**Mus musculus Wdr25 WD repeat-containing protein 25 [E9Q349]**

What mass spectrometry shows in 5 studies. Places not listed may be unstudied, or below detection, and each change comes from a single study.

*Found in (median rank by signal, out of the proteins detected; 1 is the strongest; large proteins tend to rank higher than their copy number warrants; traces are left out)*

MIN6 cells: no. 5400 of 8300 (1 study)

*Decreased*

primary CD4+ T cells from mice transduced with an empty vector; CD3/CD28 activation for 24 h vs non-stimulated, empty vector: 1.8x (n=4)
primary CD4+ T cells from mice transduced with an empty vector; CD3/CD28 activation for 48 h vs non-stimulated, empty vector: 1.6x (n=4)
primary cortical neurons cultured from E16.5 C57BL/6 mouse embryos; NMDA-induced chemical LTD vs untreated: 1.9x (n=4)
Lin-negative leukemia stem cells sorted from spleens of leukemic mice; Slc6a6 (TauT) knockout vs wild type: 2.2x (n=5)

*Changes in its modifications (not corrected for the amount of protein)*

S10 and/or S12 phosphorylation (E9Q349): mouse Ba/F3 pro-B cells expressing JAK2; JAK2 V617F vs wild-type JAK2, both untreated: 1.5x lower (n=4)